Antibiotic cocktail versus plain water: negative-ion serum metabolites in air-exposed male C57BL/6J mice

Male C57BL/6J mice received ampicillin, neomycin, metronidazole and vancomycin in their drinking water for two weeks, which removes most gut bacteria, and were compared with mice on plain water. Both groups breathed filtered air for three hours and were bled 24 hours later. Serum was analysed by liquid chromatography with negative-mode electrospray mass spectrometry.

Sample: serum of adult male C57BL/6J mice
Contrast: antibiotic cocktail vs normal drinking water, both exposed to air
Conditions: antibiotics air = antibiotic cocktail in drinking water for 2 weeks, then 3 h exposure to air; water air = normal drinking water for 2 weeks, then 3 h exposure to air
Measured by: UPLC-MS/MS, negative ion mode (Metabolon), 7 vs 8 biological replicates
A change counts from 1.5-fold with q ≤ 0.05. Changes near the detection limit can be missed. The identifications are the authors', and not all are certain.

Of 234 compounds compared, 19 were higher and 31 lower in “antibiotics air” than in “water air”.

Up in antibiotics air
4-Vinylphenol sulfate: 26x, 7/7 agree; Taurochenodeoxycholic acid: 4.2x, 7/7 agree; FA 11:1: 3.2x, 7/7 agree; 2-Hydroxy-3-methylvaleric acid: 3x, 7/7 agree; Daidzein sulfate: 2.8x, 7/7 agree; MG 20:4: 2.7x, 7/7 agree; Hydroquinone sulfate: 2.7x, 3/3 agree; Oleoyl ethanolamide: 2.4x, 7/7 agree; 2-Hydroxyisovaleric acid: 2.2x, 7/7 agree; Genistein: 2.1x, 7/7 agree; MG 22:6 (tentative): 1.9x, 7/7 agree; 4-Allylphenol sulfate: 1.9x, 7/7 agree; MG 20:3: 1.7x, 7/7 agree; MG 16:0: 1.7x, 7/7 agree; MG 18:2: 1.7x, 7/7 agree.
Thyroxine: 1.6x, 7/7 agree; EPA: 1.6x, 7/7 agree; 7alpha-Hydroxy-3-oxo-4-cholestenoic acid: 1.6x, 7/7 agree; DHA: 1.5x, 7/7 agree.

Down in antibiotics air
4-Ethylphenyl sulfate: 190x, 5/5 agree; Catechol sulfate: 120x, 6/6 agree; Cholic acid: 25x, 7/7 agree; Indoleacrylic acid: 25x, 7/7 agree; p-Cresol sulfate: 19x, 7/7 agree; Deoxycholic acid: 16x, 7/7 agree; p-Cresol glucuronide (tentative): 11x, 2/2 agree; beta-Muricholic acid: 11x, 7/7 agree; 4-Methylcatechol sulfate: 6.3x, 6/6 agree; Gentisic acid: 5.7x, 3/3 agree; 2-Aminophenol sulfate: 3.3x, 7/7 agree; Butyrylglycine: 2.8x, 7/7 agree; Indoxyl sulfate: 2.8x, 7/7 agree; Propionylglycine: 2.6x, 7/7 agree; O-Methylcatechol sulfate: 2.4x, 7/7 agree; Cinnamoylglycine: 2.4x, 7/7 agree; Heptanoylglycine: 2.2x, 6/7 agree.
N-Formylmethionine: 2x, 7/7 agree; Isovalerylglycine: 2x, 7/7 agree; 3-(4-Hydroxyphenyl)propionic acid: 1.8x, 7/7 agree; 1-Methylhistidine: 1.8x, 7/7 agree; LPE 16:0: 1.8x, 7/7 agree; Pseudouridine: 1.6x, 7/7 agree; Sulfate (tentative): 1.6x, 7/7 agree; 3-Hydroxypropylmercapturic acid: 1.6x, 7/7 agree; 5-Methyluridine: 1.5x, 7/7 agree.

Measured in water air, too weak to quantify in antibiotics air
Equol sulfate: 8/8 replicates; 3-(3-Sulfooxyphenyl)propanoic acid: 8/8 replicates; Equol glucuronide: 8/8 replicates; 2-(4-Hydroxyphenyl)propionic acid: 8/8 replicates; Ursodeoxycholic acid: 7/8 replicates.

Bacterially produced sulfated phenols, including 4-ethylphenyl sulfate, catechol sulfate, p-cresol sulfate and indoxyl sulfate, drop sharply, and the secondary bile acid deoxycholic acid falls while taurochenodeoxycholic acid rises, consistent with loss of bacterial bile acid metabolism. The soy isoflavones daidzein sulfate and genistein increase while equol conjugates are not detected, which fits the fact that equol is made from daidzein by gut bacteria.